Title: PE P-18:0_20:2

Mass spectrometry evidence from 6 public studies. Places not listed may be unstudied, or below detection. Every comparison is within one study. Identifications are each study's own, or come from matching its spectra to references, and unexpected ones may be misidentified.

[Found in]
• whole body (Haemonchus contortus); 1 study
• MCF-7 cells (Homo sapiens); 1 study
• A549 cells (Homo sapiens); 1 study
• bone marrow-derived macrophages (Mus musculus); 1 study
• liver (Mus musculus); 1 study
• embryonic fibroblasts (Mus musculus); 1 study

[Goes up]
• bone marrow-derived macrophages from male C57BL/6J mice | TLR7 ligand (48 h) vs untreated | 1.7-fold (n=4)
• bone marrow-derived macrophages from male C57BL/6J mice | TLR9 ligand (48 h) vs untreated | 1.6-fold (n=4)
• bone marrow-derived macrophages from male C57BL/6J mice | TLR2 ligand (48 h) vs no ligand, both preloaded with acetylated LDL | 1.5-fold (n=4)
• bone marrow-derived macrophages from male C57BL/6J mice | TLR7 ligand (48 h) vs no ligand, both preloaded with acetylated LDL | 1.9-fold (n=4)
• bone marrow-derived macrophages from male C57BL/6J mice | TLR9 ligand (48 h) vs no ligand, both preloaded with acetylated LDL | 2-fold (n=4)
• bone marrow-derived macrophages differentiated in culture from C57BL/6J mice | TLR7 ligand (48 h) vs untreated | 1.5-fold (n=4)
• liver of adult male mice | acute 1% CCl4 vs olive oil control | 1.7-fold (n=6)

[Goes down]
• bone marrow-derived macrophages from male C57BL/6J mice | acetylated LDL preload vs untreated | 1.5-fold (n=4)
• bone marrow-derived macrophages from C57BL/6J mice, IFNAR knockout | TLR4 ligand plus interferon-gamma vs untreated, in IFNAR knockout cells | 1.9-fold (n=4)